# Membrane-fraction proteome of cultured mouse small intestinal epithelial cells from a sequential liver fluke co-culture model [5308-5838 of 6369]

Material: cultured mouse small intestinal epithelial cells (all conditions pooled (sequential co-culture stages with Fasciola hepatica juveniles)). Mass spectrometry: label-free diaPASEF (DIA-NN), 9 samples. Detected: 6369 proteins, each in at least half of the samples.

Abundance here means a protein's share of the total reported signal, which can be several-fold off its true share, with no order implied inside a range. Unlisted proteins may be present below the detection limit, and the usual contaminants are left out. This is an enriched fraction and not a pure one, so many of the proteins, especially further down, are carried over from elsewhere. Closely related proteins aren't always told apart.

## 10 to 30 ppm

| Gene | Accession | Annotated in |
| --- | --- | --- |
| Abcg1 | Q64343 | endoplasmic reticulum and Golgi |
| Acbd6 | Q9D061 | cytoplasm and nucleus |
| Adarb1 | Q91ZS8 | nucleus and nucleolus |
| Afg2b | A0A7N9VSG0 | cytoplasm and cytoskeleton |
| Anks1a | P59672 | cytoplasm and cell projection |
| Ap1g2 | O88512 | Golgi and cytoplasmic vesicle membrane |
| Atg101 | Q9D8Z6 | cytoplasm and preautophagosomal structure |
| Avl9 | Q80U56 | recycling endosome and membrane |
| Bltp1 | A2AAE1 | cell membrane and endoplasmic reticulum |
| Camk1 | Q91YS8 | cytoplasm and nucleus |
| Casd1 | Q7TN73 | Golgi |
| Cdyl | Q9WTK2 | nucleus and chromosome |
| Col6a1 | Q04857 | secreted and extracellular space |
| Czib | Q8BHG2 |  |
| Dcun1d4 | Q8CCA0 | nucleus |
| Dhx35 | A2ACQ1 |  |
| Fam89b | Q9QUI1 | cytoplasm and cell projection |
| Fnta | Q61239 |  |
| Gas6 | Q61592 | secreted |
| Gtf2h4 | O70422 | nucleus |
| Homer1 | Q9Z2Y3 | cytoplasm and postsynaptic density |
| Hpf1 | Q8CFE2 | chromosome and nucleus |
| Hps1 | O08983 |  |
| Hs1bp3 | Q3TC93 |  |
| Ifi211/Ifi204 | P0DOV1 | nucleus |
| Il4r | P16382 | cell membrane and secreted |
| Ipo8 | Q7TMY7 | cytoplasm and nucleus |
| Jpt1 | P97825 | nucleus and cytoplasm |
| Kctd12 | Q6WVG3 | presynaptic cell membrane and postsynaptic cell membrane |
| Khdc4 | Q3TCX3 | nucleus and cytoplasm |
| Kif11 | Q6P9P6 | cytoplasm and cytoskeleton |
| Krit1 | Q6S5J6 | cytoplasm and cytoskeleton |
| L3mbtl3 | Q8BLB7 | nucleus |
| Loxl3 | Q9Z175 | secreted and extracellular space |
| Map2k2 | Q63932 | cytoplasm and membrane |
| Mb21d2 | Q8C525 |  |
| Mettl15 | Q9DCL4 | mitochondrion |
| Mgmt | P26187 | nucleus |
| Mtfmt | Q9D799 | mitochondrion |
| Mtpn | P62774 | cytoplasm and nucleus |
| Mtx3 | D3YTP3 |  |
| Myo5b/Myo5a | P21271 | cytoplasm |
| Nagk | Q9QZ08 |  |
| Ncapd3 | Q6ZQK0 | nucleus |
| Nol12 | Q8BG17 | nucleus and nucleolus |
| Nrf1 | Q9WU00 | nucleus |
| Nsmce4a | G3XA30 |  |
| P2ry2 | P35383 | cell membrane |
| Pafah1b3 | Q61205 | cytoplasm |
| Pard3 | Q99NH2 | cytoplasm and endomembrane system |
| Parp12 | Q8BZ20 | nucleus and Golgi |
| Pcdhb15 | Q91Y04 |  |
| Pde6d | O55057 | cytoplasm and cytosol |
| Pex16 | Q91XC9 | peroxisome |
| Pold3 | Q9EQ28 | cytoplasm and nucleus |
| Rassf3 | Q99P51 | cytoplasm and cytoskeleton |
| Rb1cc1 | Q9ESK9 | nucleus and cytoplasm |
| Rbpj | P31266 | nucleus and cytoplasm |
| Rif1 | Q6PR54 | nucleus and chromosome |
| Robo1 | O89026 | cell membrane and cell projection |
| Rtp4 | Q9ER80 | membrane and cytoplasm |
| Rwdd4 | Q9CPR1 |  |
| Rxra | P28700 | nucleus and cytoplasm |
| Sh2b1 | Q91ZM2 | cytoplasm and membrane |
| Sh3bp1 | P55194 | cell projection and cell junction |
| Slc14a1 | Q8VHL0 | cell membrane and basolateral cell membrane |
| Slc25a33 | Q3TZX3 | mitochondrion |
| Slc7a11 | Q9WTR6 | cell membrane and cell projection |
| Smarca2 | Q6DIC0 | nucleus |
| Spry4 | Q9WTP2 | cytoplasm and cell projection |
| Stambp | Q9CQ26 | nucleus and membrane |
| Stk11ip | Q3TAA7 | cytoplasm |
| Tbc1d2 | B1AVH7 | cytoplasm and cytoplasmic vesicle |
| Tcf25 | Q8R3L2 | nucleus and cytoplasm |
| Tmem106a | Q8VC04 | cell membrane |
| Tnfrsf1a | P25118 | cell membrane and Golgi |
| Tnrc6b | Q8BKI2 | cytoplasm and p-body |
| Ubxn8 | Q9QZ49 | endoplasmic reticulum |
| Vps33b | P59016 | late endosome membrane and lysosome |
| Wbp4 | Q61048 | nucleus |
| Wdr55 | Q9CX97 | nucleus and nucleolus |
| Zgpat | Q8VDM1 | nucleus |
| Zwilch | Q8R060 | chromosome and centromere |

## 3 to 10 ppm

| Gene name | Accession | Annotated in |
| --- | --- | --- |
| 2310009B15Rik | D3Z1T2 |  |
| 4933434E20Rik | H7BX33 |  |
| Aar2 | Q9D2V5 |  |
| Abca5 | Q8K448 | Golgi and lysosome |
| Abcc10 | Q8R4P9 | cell membrane and basolateral cell membrane |
| Abcc3 | B2RX12 | basolateral cell membrane and basal cell membrane |
| Abhd17c | Q8VCV1 | recycling endosome membrane and cell projection |
| Abitram | Q80ZQ9 | nucleus and cell projection |
| Abraxas2 | Q3TCJ1 | cytoplasm and nucleus |
| Acss2 | Q9QXG4 | cytoplasm and cytosol |
| Acvr1 | P37172 | membrane |
| Acyp2 | P56375 |  |
| Adam19 | O35674 | membrane |
| Adcy6 | Q01341 | cell membrane and cell projection |
| Adhfe1 | Q8R0N6 | mitochondrion |
| Afap1l2 | Q5DTU0 | cytoplasm |
| Aff4 | Q9ESC8 | nucleus and chromosome |
| Akap10 | O88845 | mitochondrion and membrane |
| Alpl | P09242 | cell membrane and extracellular vesicle membrane |
| Anapc11 | Q9CPX9 | cytoplasm and nucleus |
| Ankhd1 | E9PUR0 |  |
| Ankrd28 | Q505D1 | nucleus and nucleoplasm |
| Antxr1 | Q9CZ52 | cell membrane and cell projection |
| Apbb1ip | Q8R5A3 | cell membrane and cell projection |
| Arap1 | Q4LDD4 | cytoplasm and Golgi |
| Arel1 | Q8CHG5 |  |
| Arhgap18 | Q8K0Q5 | cytoplasm |
| Arhgap6 | O54834 | cytoplasm |
| Arhgef5 | E9Q7D5 | nucleus and cytoplasm |
| Arid2 | E9Q7E2 | nucleus |
| Armcx1 | Q9CX83 | mitochondrion |
| Armcx2 | Q6A058 | mitochondrion |
| Arrb2 | Q91YI4 | cytoplasm and nucleus |
| Arv1 | Q9D0U9 | endoplasmic reticulum |
| Atf6b | O35451 | endoplasmic reticulum and nucleus |
| Atf7 | Q8R0S1 | nucleus and nucleoplasm |
| Atg13 | Q91YI1 | cytoplasm and cytosol |
| Atg2b | Q80XK6 | preautophagosomal structure membrane and lipid droplet |
| Atn1 | O35126 | cytoplasm and perinuclear region |
| Atox1 | O08997 |  |
| Atxn1l | P0C7T6 | nucleus and cell projection |
| Aurkb | O70126 | nucleus and chromosome |
| Bacc1 | Q9DCT6 | nucleus |
| Bag4 | Q8CI61 | cytoplasm |
| Bcat1 | P24288 | cytoplasm |
| Becn1 | O88597 | cytoplasm and Golgi |
| Bloc1s5 | Q8R015 |  |
| Bmi1 | P25916 | nucleus and cytoplasm |
| Bptf | A2A654 |  |
| Brpf1 | B2RRD7 | nucleus and chromosome |
| C2cd2l | Q80X80 | endoplasmic reticulum and cell membrane |
| Camsap2 | Q8C1B1 | cytoplasm and cytoskeleton |
| Cand2 | Q6ZQ73 | nucleus |
| Cars2 | Q8BYM8 | mitochondrion |
| Casp6 | O08738 | cytoplasm and nucleus |
| Cbr4 | Q91VT4 | mitochondrion |
| Cc2d1a | Q8K1A6 | cytoplasm and nucleus |
| Ccdc102a | Q3TMW1 |  |
| Ccdc127 | Q3TC33 |  |
| Ccdc43 | Q9CR29 |  |
| Ccdc85c | E9Q6B2 | cell junction and tight junction |
| Cdk13 | Q69ZA1 | nucleus |
| Cdk6 | Q64261 | cytoplasm and nucleus |
| Cdkn2aipnl | Q9D211 |  |
| Cgrrf1 | Q8BMJ7 | nucleus and endoplasmic reticulum |
| Chd2/Chd1 | E9PZM4 | nucleus |
| Chd8 | Q09XV5 | nucleus |
| Chuk | Q60680 | cytoplasm and nucleus |
| Cln3 | Q61124 | lysosome and late endosome |
| Cln6 | Q3U466 |  |
| Clstn1 | Q9EPL2 | postsynaptic cell membrane and endoplasmic reticulum |
| Cnot4 | Q8BT14 | cytoplasm and nucleus |
| Cnot6 | Q8K3P5 | cytoplasm and nucleus |
| Coa5 | Q99M07 |  |
| Cog8 | Q9JJA2 | Golgi |
| Commd1 | Q8K4M5 | nucleus and cytoplasm |
| Cox10 | Q8CFY5 | mitochondrion |
| Cox11 | Q6P8I6 | mitochondrion |
| Crebbp | P45481 | cytoplasm and nucleus |
| Csf1 | P07141 | cell membrane and secreted |
| Csl | Q80X68 |  |
| Csnk1e | Q9JMK2 | cytoplasm and nucleus |
| Ctcf | Q61164 | nucleus and nucleoplasm |
| Cul7 | Q8VE73 | cytoplasm and cytoskeleton |
| Cutc | Q9D8X1 | cytoplasm and nucleus |
| Cwf19l2 | Q8BG79 |  |
| Cyb561a3 | Q6P1H1 | late endosome membrane and lysosome |
| Cyp4f37 | Q3V1F1 |  |
| Daxx | O35613 | cytoplasm and nucleus |
| Ddx55 | Q6ZPL9 | nucleus and nucleoplasm |
| Depdc5 | P61460 | lysosome and cytoplasm |
| Desi2 | Q9D291 | cytoplasm |
| Dgcr8 | Q9EQM6 | nucleus and nucleolus |
| Dhrs3 | O88876 | membrane |
| Dhx57 | Q6P5D3 |  |
| Dipk1b | Q99ML4 | endoplasmic reticulum |
| Dlg3 | P70175 |  |
| Dmac2 | Q9D7K5 | mitochondrion |
| Dnajb14 | Q149L6 | endoplasmic reticulum and nucleus |
| Dnajb9 | Q9QYI6 | endoplasmic reticulum |
| Dnajc14 | Q921R4 | endoplasmic reticulum |
| Dnajc21 | E9Q8D0 | cytoplasm and nucleus |
| Dnttip1 | Q99LB0 | nucleus |
| Dpy19l4 | A2AJQ3 | membrane |
| Dsn1 | Q9CYC5 | nucleus and chromosome |
| Dusp3 | Q9D7X3 | nucleus and cytoplasm |
| Dvl1 | P51141 | cell membrane and cytoplasm |
| Dyrk1a | Q61214 | nucleus |
| Ecd | Q9CS74 | cytoplasm and nucleus |
| Ect2 | Q07139 | nucleus and cytoplasm |
| Edem1 | Q925U4 | endoplasmic reticulum |
| Egfl7 | Q9QXT5 | secreted and extracellular space |
| Egln1 | Q91YE3 | cytoplasm and nucleus |
| Ehbp1 | Q69ZW3 | cytoplasm and membrane |
| Eif2ak4 | Q9QZ05 | cytoplasm |
| Eloa | Q8CB77 | nucleus |
| Elovl6 | Q920L5 | endoplasmic reticulum |
| Elp4 | Q9ER73 | cytoplasm and nucleus |
| Elp5 | Q99L85 | nucleus and cytoplasm |
| Emb | P21995 | cell membrane and synapse |
| Emsy | Q8BMB0 | nucleus |
| Entpd7 | Q3TCT4 | cytoplasmic vesicle membrane |
| Ercc2 | O08811 | nucleus and cytoplasm |
| Ess2 | O70279 | nucleus |
| Etfrf1 | Q91V16 | mitochondrion |
| Exoc3l1 | Q8BI71 | cytoplasmic vesicle and secretory vesicle |
| Exoc6 | Q8R313 | cytoplasm and perinuclear region |
| F8a1 | Q00558 | cytoplasm and nucleus |
| Fam110a | Q8R184 | cytoplasm and cytoskeleton |
| Fam120b | Q6RI63 | nucleus |
| Fam210b | Q9D8B6 | mitochondrion |
| Fam219a | A2ANP1 |  |
| Fastkd1 | Q6DI86 | mitochondrion |
| Fastkd3 | Q8BSN9 | mitochondrion |
| Fbll1 | Q80WS3 | nucleus and nucleolus |
| Fbxl18 | E9PYR1 |  |
| Fbxo21 | Q8VDH1 |  |
| Fbxo3 | Q9DC63 | nucleus |
| Fbxo4 | Q8CHQ0 | cytoplasm |
| Fem1b | Q9Z2G0 | cytoplasm and nucleus |
| Fhip2b | Q80YR2 |  |
| Flad1 | Q8R123 | cytoplasm |
| Fmnl2 | A2APV2 |  |
| Fmo2 | Q8K2I3 | microsome membrane and endoplasmic reticulum |
| Fosl2 | P47930 | nucleus |
| Frmd4a | Q8BIE6 | cytoplasm and cytoskeleton |
| Fto | Q8BGW1 | nucleus and cytoplasm |
| Fv1 | P70213 |  |
| Gan | Q8CA72 | cytoplasm and cytoskeleton |
| Gbp2 | Q9Z0E6 | cytoplasmic vesicle membrane and Golgi |
| Gbp9 | Q8BTS3 |  |
| Gemin6 | Q9CX53 | nucleus and nucleoplasm |
| Glmn | Q8BZM1 |  |
| Glrx | Q9QUH0 | cytoplasm |
| Gmds | Q8K0C9 |  |
| Gnpnat1 | Q9JK38 | Golgi and endosome membrane |
| Golga4 | Q91VW5 | cytoplasm and Golgi |
| Gorab | Q8BRM2 | cytoplasm and Golgi |
| Gramd1b | Q80TI0 | endoplasmic reticulum and cell membrane |
| Grap | Q9CX99 | membrane and synapse |
| Gsap | Q3TCV3 | Golgi |
| Gtf3c2 | Q8BL74 | nucleus |
| Gtpbp2 | Q3UJK4 |  |
| Gtpbp8 | Q9CY28 |  |
| Haus6 | Q6NV99 |  |
| Haus7 | Q8BKT8 | cytoplasm and cytoskeleton |
| Hcfc2 | Q9D968 | cytoplasm and nucleus |
| Heatr5b | Q8C547 | cytoplasm and perinuclear region |
| Helz | Q6DFV5 | nucleus |
| Hgh1 | Q8C3I8 |  |
| Hltf | Q6PCN7 | cytoplasm and nucleus |
| Hps4 | Q99KG7 |  |
| Iba57 | Q8CAK1 | mitochondrion |
| Ifi35 | Q9D8C4 | cytoplasm and nucleus |
| Il17ra | Q60943 | cell membrane |
| Il6st | Q00560 | cell membrane |
| Ints15 | Q8BGA7 | nucleus and chromosome |
| Ipo11 | Q8K2V6 | cytoplasm and nucleus |
| Iqgap3 | F8VQ29 |  |
| Iqsec2 | Q5DU25 | cytoplasm |
| Irgq | Q8VIM9 | lysosome and cytoplasmic vesicle |
| Isg15 | Q64339 | cytoplasm and secreted |
| Isoc1 | Q91V64 |  |
| Isoc2b | Q9DCC7 | cytoplasm and nucleus |
| Itch | Q8C863 | cell membrane and cytoplasm |
| Jade1 | Q6ZPI0 | nucleus and chromosome |
| Jag1 | Q9QXX0 | membrane and cell membrane |
| Jak2 | Q62120 | endomembrane system and cytoplasm |
| Jun | P05627 | nucleus |
| Kctd3 | Q8BFX3 | cell membrane |
| Kdm5c | P41230 | nucleus |
| Kif23 | E9Q5G3 | nucleus and cytoplasm |
| Kif4 | P33174 | nucleus and chromosome |
| Kifap3 | P70188 |  |
| Kin | Q8K339 | nucleus and cytoplasm |
| Klhl11 | Q8CE33 |  |
| Klhl20 | Q8VCK5 | cytoplasm and perinuclear region |
| Klhl26 | Q8BGY4 |  |
| Lancl2 | Q9JJK2 | nucleus and cytoplasm |
| Laptm4a | Q60961 | endomembrane system and cell membrane |
| Large1 | Q9Z1M7 | Golgi |
| Ldhd | Q7TNG8 | mitochondrion |
| Lrba | Q9ESE1 | cell membrane and endoplasmic reticulum |
| Lrrfip2 | Q91WK0 |  |
| LRWD1 | Q8BUI3 | nucleus and chromosome |
| Lsm1 | Q8VC85 | cytoplasm and p-body |
| Ltn1 | Q6A009 | cytoplasm and cytosol |
| Maco1 | Q7TQE6 | rough endoplasmic reticulum membrane and nucleus |
| Manba | Q8K2I4 | lysosome |
| Map4k3 | Q99JP0 |  |
| Mapkapk2 | P49138 | cytoplasm and nucleus |
| Mbtps1 | Q9WTZ2 | endoplasmic reticulum and Golgi |
| Mcc | E9PWI3 |  |
| Mcts2/Mcts1 | Q9CQ21 | cytoplasm |
| Med28 | Q920D3 | nucleus and cytoplasm |
| Med29 | Q9DB91 | nucleus |
| Med8 | Q9D7W5 | nucleus |
| Mef2a | Q60929 | nucleus |
| Men1 | O88559 | nucleus |
| Mgme1 | Q9CXC3 | mitochondrion |
| Mideas | E9Q2I4 |  |
| Mill2 | Q8HWE5 | cell membrane |
| Mlh1 | Q9JK91 | nucleus and chromosome |
| Mlst8 | Q9DCJ1 | lysosome and cytoplasm |
| Mogat2 | Q80W94 | endoplasmic reticulum and cytoplasm |
| Mon1a | Q6PDG8 |  |
| Mpp7 | Q8BVD5 | membrane and lateral cell membrane |
| Mrpl52 | Q9D0Y8 | mitochondrion |
| Mrs2 | Q5NCE8 | mitochondrion |
| mt-Nd2 | P03893 | mitochondrion |
| Mtmr12 | Q80TA6 | cytoplasm and sarcoplasmic reticulum |
| Mtmr9 | Q9Z2D0 | cytoplasm and cell projection |
| Mtrf1 | Q8K126 | mitochondrion |
| Mtrfr | Q80VP5 | mitochondrion |
| Mvk | Q9R008 | cytoplasm and peroxisome |
| Naa38 | Q9D2U5 | cytoplasm and nucleus |
| Nae1 | Q8VBW6 | cell membrane |
| Nbr1 | P97432 | cytoplasm and cytoplasmic vesicle |
| Ncdn | Q9Z0E0 | cytoplasm and cytosol |
| Ncf2 | O70145 | cytoplasm |
| Ncoa6 | Q9JL19 | nucleus |
| Ncs1 | Q8BNY6 | Golgi and postsynaptic density |
| Ndfip1 | Q8R0W6 | endosome membrane and Golgi |
| Ndst2 | P52850 | Golgi |
| Ndufaf8 | A2AMZ4 | mitochondrion |
| Neo1 | P97798 | cell membrane |
| Nf1 | Q04690 | nucleus and nucleolus |
| Nkiras2 | Q9CR56 | cytoplasm |
| Nmd3 | Q99L48 | cytoplasm and nucleus |
| Nmnat3 | Q99JR6 | mitochondrion |
| Nmral1 | Q8K2T1 | cytoplasm and perinuclear region |
| Nod1 | Q8BHB0 | cell membrane and apical cell membrane |
| Nol8 | Q3UHX0 | nucleus and nucleolus |
| Npr2 | Q6VVW5 | cell membrane |
| Nsmce1 | Q9D720 | nucleus and chromosome |
| Nsrp1 | Q5NCR9 | nucleus |
| Nt5e | Q61503 | cell membrane |
| Ntpcr | Q9CQA9 |  |
| Nudt1 | P53368 | cytoplasm and nucleus |
| Ocrl | Q6NVF0 | cytoplasmic vesicle and phagosome membrane |
| Ogfr | Q99PG2 | cytoplasm and nucleus |
| Orc1 | Q9Z1N2 | nucleus |
| Orc4 | O88708 | nucleus |
| Osbpl10 | S4R1M9 | cytoplasm and cytoskeleton |
| Osbpl2 | Q8BX94 | cytoplasm and cytosol |
| P33monox | Q9DBN4 | cytoplasm |
| Pan2 | Q8BGF7 | cytoplasm and p-body |
| Paox | Q8C0L6 | peroxisome and cytoplasm |
| Parp9 | Q8CAS9 | cytoplasm and cytosol |
| Paxip1 | Q6NZQ4 | nucleus and chromosome |
| Pcgf2 | P23798 | nucleus |
| Pde4dip | Q80YT7 | cytoplasm and cytoskeleton |
| Pdpk1 | Q9Z2A0 | cytoplasm and nucleus |
| Pdxk | Q8K183 | cytoplasm and cytosol |
| Pfdn4 | E9Q6U4 |  |
| Phf10 | Q9D8M7 | nucleus |
| Phf2 | Q9WTU0 | nucleus and nucleolus |
| Phkb | Q7TSH2 | cell membrane |
| Pi4kb | Q8BKC8 | endomembrane system and mitochondrion |
| Pick1 | Q62083 | cytoplasm and perinuclear region |
| Pigh | Q5M9N4 | cytoplasm |
| Pigo | Q9JJI6 | endoplasmic reticulum |
| Pinx1 | Q9CZX5 | nucleus and nucleolus |
| Pkp2 | Q9CQ73 | nucleus and cell junction |
| Pla2g12a | Q9EPR2 | secreted and cytoplasm |
| Plekha1 | Q8BUL6 | cytoplasm and cell membrane |
| Plekhb2 | Q9QZC7 | recycling endosome membrane |
| Plekhh3 | Q8VCE9 |  |
| Pnpla7 | A2AJ88 | endoplasmic reticulum and lipid droplet |
| Polr2j | O08740 | nucleus |
| Polr3b | P59470 | nucleus and cytoplasm |
| Pop5 | Q9DB28 | nucleus and nucleolus |
| Ppm1l | Q8BHN0 | membrane |
| Ppp1r11 | Q8K1L5 |  |
| Ppp1r21 | Q3TDD9 | early endosome |
| Ppp3cb | P48453 | cytoplasm |
| Prdx6b | Q8BG37 |  |
| Prkci | Q62074 | cytoplasm and membrane |
| Prkd1 | Q62101 | cytoplasm and cell membrane |
| Prkrip1 | Q9CWV6 | nucleus and nucleolus |
| Prmt9 | Q3U3W5 | cytoplasm |
| Psen2 | Q61144 | endoplasmic reticulum and Golgi |
| Ptprj | Q64455 | cell membrane and cell projection |
| Ptprs | B0V2N1 | cell membrane and cell projection |
| Ptx3 | P48759 | secreted |
| Pxk | Q8BX57 | cytoplasm and cell membrane |
| Pxmp4 | Q9JJW0 | peroxisome |
| Q8C3W1 | Q8C3W1 | cytoplasm |
| Rab20 | P35295 | cytoplasmic vesicle and phagosome |
| Raf1 | Q99N57 | cytoplasm and cell membrane |
| Ralgapa1 | Q6GYP7 | cytoplasm and nucleus |
| Ralgapa2 | A3KGS3 | cytoplasm |
| Rapgef3 | Q8VCC8 | cytoplasm and membrane |
| Raph1 | F2Z3U3 |  |
| Rasa1 | E9PYG6 |  |
| Rasal2 | D3YUS5 |  |
| Rbm45 | Q8BHN5 | cytoplasm and nucleus |
| Rbm47 | Q91WT8 | nucleus and cytoplasm |
| Rbpms2/Rbpms | Q8VC52 | cytoplasm and nucleus |
| Rbsn | Q80Y56 | cell membrane and early endosome membrane |
| Relch | Q148V7 | recycling endosome and Golgi |
| Rex1bd | Q9CYZ6 |  |
| Rgs3 | Q9DC04 | cytoplasm and cell membrane |
| Rhbdf1 | Q6PIX5 | endoplasmic reticulum and Golgi |
| Rmdn2 | Q8BSE0 | membrane and cytoplasm |
| Rnaseh2c | Q9CQ18 | nucleus |
| Rnaset2a/Rnaset2b | C0HKG5 | secreted and lysosome |
| Rnf113a2 | Q14B01 |  |
| Rnf130 | Q8VEM1 | membrane and cytoplasm |
| Rnf40 | Q3U319 | nucleus |
| Rnpc3 | Q3UZ01 | nucleus |
| Rrp36 | Q3UFY0 | nucleus and nucleolus |
| Rsbn1l | D3Z0K6 |  |
| Samd1 | D3YXK1 | nucleus and chromosome |
| Samd4b | Q80XS6 | cytoplasm and nucleus |
| Sbf2 | E9PXF8 | cytoplasm and perinuclear region |
| Scamp5 | Q9JKD3 | cell membrane and Golgi |
| Scyl3 | Q9DBQ7 | cytoplasm and Golgi |
| Selenoo | Q9DBC0 | mitochondrion |
| Sema3c | Q62181 | secreted |
| Serpinb6c | W4VSP4 |  |
| Sestd1 | Q80UK0 |  |
| Sfxn2 | Q925N2 | mitochondrion |
| Sgsm3 | Q8VCZ6 | cytoplasm |
| Shroom3 | Q9QXN0 | cell junction and adherens junction |
| Sipa1l2 | Q80TE4 |  |
| Skt | A2AQ25 | cytoplasm and cytoskeleton |
| Slbp | P97440 | cytoplasm and nucleus |
| Slc25a14 | Q9Z2B2 | mitochondrion |
| Slc25a45 | Q8CFJ7 | mitochondrion |
| Slc2a8 | Q9JIF3 | cell membrane and cytoplasmic vesicle membrane |
| Slc41a1 | Q8BJA2 | cell membrane and basolateral cell membrane |
| Slc4a2 | P13808 | apical cell membrane and basolateral cell membrane |
| Smad1/Smad5 | P70340 | cytoplasm and nucleus |
| Smad5 | P97454 | cytoplasm and nucleus |
| Smap1 | Q91VZ6 | cell membrane |
| Smarcad1 | Q04692 | nucleus and chromosome |
| Smc5 | Q8CG46 | nucleus and chromosome |
| Smcr8 | Q3UMB5 | cytoplasm and nucleus |
| Smn1 | P97801 | nucleus and gem |
| Smurf2 | A2A5Z6 | nucleus and cytoplasm |
| Snrk | Q8VDU5 | nucleus |
| Snx16 | Q8C080 | early endosome membrane and late endosome membrane |
| Snx33 | Q4VAA7 | cytoplasm and cytosol |
| Snx7 | Q9CY18 | early endosome membrane |
| Spast | Q9QYY8 | membrane and endoplasmic reticulum |
| Spata13 | Q5DU57 | cytoplasm and cell projection |
| Sppl2b | Q3TD49 | cell membrane and Golgi |
| Sppl3 | Q9CUS9 | endoplasmic reticulum and Golgi |
| Stard13 | Q923Q2 | cytoplasm and membrane |
| Stard7 | Q8R1R3 | mitochondrion |
| Stat5a/Stat5b | P42230 | cytoplasm and nucleus |
| Sun1 | Q9D666 | nucleus and cytoplasmic vesicle |
| Supt7l | Q9CZV5 | nucleus |
| Synrg | Q5SV85 | cytoplasm and cytosol |
| Tab1 | Q8CF89 | cytoplasm and cytosol |
| Tacc3 | Q9JJ11 | cytoplasm and cytoskeleton |
| Taf10 | Q8K0H5 | nucleus |
| Taf12 | Q8VE65 | nucleus |
| Taf4 | A0A2I3BPN6 |  |
| Tafazzin | Q91WF0 | mitochondrion |
| Tars3 | Q8BLY2 | cytoplasm and nucleus |
| Tasor2 | Q5DTT3 |  |
| Tbc1d13 | Q8R3D1 | membrane and cytoplasm |
| Tbc1d4 | Q8BYJ6 | cytoplasm |
| Tbcc | Q8VCN9 | cytoplasm |
| Tbp | P29037 | nucleus |
| Tctn2 | Q2MV57 | membrane and cytoplasm |
| Tdg | P56581 | nucleus |
| Tdp1 | Q8BJ37 | nucleus and cytoplasm |
| Telo2 | Q9DC40 | cytoplasm and membrane |
| Terf2 | O35144 | nucleus and chromosome |
| Thada | A8C756 |  |
| Thumpd3 | P97770 | cytoplasm |
| Tjap1 | Q9DCD5 | Golgi and cell junction |
| Tle5 | P63002 | nucleus |
| Tlk2/Tlk1 | O55047 | nucleus and nucleoplasm |
| Tmem135 | Q9CYV5 | mitochondrion and peroxisome |
| Tmem248 | Q3TBN1 | membrane |
| Tmem256 | Q5F285 | membrane |
| Tmem50a | Q9CXL1 | membrane |
| Tmsb4x | P20065 | cytoplasm and cytoskeleton |
| Tprkb | Q8QZZ7 | cytoplasm and cytosol |
| Traf3ip1 | Q149C2 | cytoplasm and cytoskeleton |
| Trip4 | Q9QXN3 | nucleus and cytoplasm |
| Trmt61a | Q80XC2 | nucleus |
| Trpm7 | Q923J1 | cell membrane and cytoplasmic vesicle membrane |
| Tsc22d1 | P62500 | cytoplasm and nucleus |
| Tsc22d2 | E9Q7M2 |  |
| Tsen15 | Q8R3W5 | nucleus and nucleolus |
| Ttc28 | Q80XJ3 | cytoplasm and cytoskeleton |
| Ttc5 | Q99LG4 | nucleus and cytoplasm |
| Tubal3 | Q3UX10 | cytoplasm and cytoskeleton |
| Twnk | Q8CIW5 | mitochondrion |
| Txndc16 | Q7TN22 | secreted and endoplasmic reticulum |
| Tysnd1 | Q9DBA6 | peroxisome |
| Ubap1 | Q8BH48 | cytoplasm and cytosol |
| Ube2v1 | Q9CZY3 | nucleus |
| Ublcp1 | Q8BGR9 | nucleus |
| Ubr1 | O70481 | cytoplasm and cytosol |
| Uchl3 | Q9JKB1 | cytoplasm |
| Ugt1a6b | K9J7B2 |  |
| Uhrf2 | Q7TMI3 | nucleus and chromosome |
| Ulk3 | Q3U3Q1 | cytoplasm |
| Ung | P97931 | mitochondrion and nucleus |
| Unk | Q8BL48 | cytoplasm |
| Uvrag | Q8K245 | late endosome and lysosome |
| Vps50 | Q8CI71 | recycling endosome and membrane |
| Vps8 | Q0P5W1 |  |
| Wac | Q924H7 | nucleus |
| Wdr44 | Q6NVE8 | cytoplasm and cytosol |
| Wipf1 | Q8K1I7 | cytoplasmic vesicle and cytoplasm |
| Wwp2 | Q9DBH0 | nucleus |
| Yju2 | Q9D6J3 | nucleus |
| Yrdc | Q3U5F4 | cytoplasm and mitochondrion |
| Ythdf2 | Q91YT7 | cytoplasm and cytosol |
| Yy1 | Q00899 | nucleus and cytoplasm |
| Zbtb11 | G5E8B9 | nucleus and nucleolus |
| Zbtb20 | Q8K0L9 | nucleus |
| Zeb1 | Q64318 | nucleus |
| Zfand6 | Q9DCH6 | cytoplasm |
| Zfc3h1 | B2RT41 |  |
| Zmat3 | O54836 | nucleus and nucleolus |
| Znf346 | Q9R0B7 | nucleus and nucleolus |
| Znf512 | Q69Z99 | nucleus |
| Znf598 | Q80YR4 | cytoplasm and cytosol |
| Znf830 | Q8R1N0 | nucleus and chromosome |
| Znfx1 | Q8R151 | mitochondrion and cytoplasm |